Title: FAR11, Factor arrest protein 11, Saccharomyces cerevisiae [P53917]

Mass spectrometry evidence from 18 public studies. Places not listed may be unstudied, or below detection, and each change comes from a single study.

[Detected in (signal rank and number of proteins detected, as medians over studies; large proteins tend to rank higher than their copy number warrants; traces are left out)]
meiotic cells — no. 1600 of 2600 (1 study)
cultured cells — no. 2200 of 4000 (11 studies, middle half 1700 to 2400)

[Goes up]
wild-type Saccharomyces cerevisiae cells grown in SCD medium | tunicamycin (4 h) vs untreated | 1.8-fold (n=4)

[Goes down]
haploid Saccharomyces cerevisiae cells grown in SCD medium | prior heat shock vs no heat shock, 1 h glucose starvation | 1.5-fold (n=4)

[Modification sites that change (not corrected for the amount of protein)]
S109 phosphorylation (P53917): Saccharomyces cerevisiae cells grown in SD medium | heat shock vs exponential growth, both untreated | 4.9-fold higher (n=3)
S18 phosphorylation (P53917): Saccharomyces cerevisiae cells grown in SD medium | heat shock vs exponential growth, both untreated | 3.8-fold lower (n=3)
S18 phosphorylation (P53917): Saccharomyces cerevisiae wild-type cells grown in synthetic dextrose complete medium | nitrogen starvation vs exponential growth, wild type | 2.2-fold lower (n=6)
S18 phosphorylation (P53917): Saccharomyces cerevisiae BY4741 cells | starvation vs exponential growth | 4.5-fold higher (n=2)
S524 and/or S528 phosphorylation (P53917): Saccharomyces cerevisiae BY4741 cells | starvation vs exponential growth | 1.9-fold higher (n=2)
S527 phosphorylation (P53917): Saccharomyces cerevisiae cells grown in SD medium | 8 days of starvation vs exponential growth, both untreated | 23-fold higher (n=3)
S527 phosphorylation (P53917): Saccharomyces cerevisiae cells grown in SD medium | heat shock vs exponential growth, both untreated | 3.7-fold higher (n=3)
S72 phosphorylation (P53917): Saccharomyces cerevisiae cells grown in synthetic dextrose complete medium | rapamycin for 1 h vs untreated, in npr1 deletion cells | 2.5-fold lower (n=3)
S72 phosphorylation (P53917): Saccharomyces cerevisiae wild-type cells grown in synthetic dextrose complete medium | nitrogen starvation vs exponential growth, wild type | 2.5-fold lower (n=6)
S81 phosphorylation (P53917): Saccharomyces cerevisiae cells grown in SD medium | 8 days of starvation vs exponential growth, both untreated | quantified only in day 8 untreated (n=3)
S81 phosphorylation (P53917): Saccharomyces cerevisiae wild-type cells grown in synthetic dextrose complete medium | nitrogen starvation vs exponential growth, wild type | 2.3-fold lower (n=6)
S939 phosphorylation (P53917): Saccharomyces cerevisiae cells grown in SD medium | 8 days of starvation vs exponential growth, both untreated | quantified only in day 8 untreated (n=3)
T520 phosphorylation (P53917): Saccharomyces cerevisiae cells grown in SD medium | 8 days of starvation vs exponential growth, both untreated | quantified only in day 8 untreated (n=3)
T520 phosphorylation (P53917): Saccharomyces cerevisiae cells grown in SD medium | heat shock vs exponential growth, both untreated | quantified only in heat shock untreated (n=3)
T520 phosphorylation (P53917): Saccharomyces cerevisiae BY4741 cells | starvation vs exponential growth | 5.8-fold higher (n=2)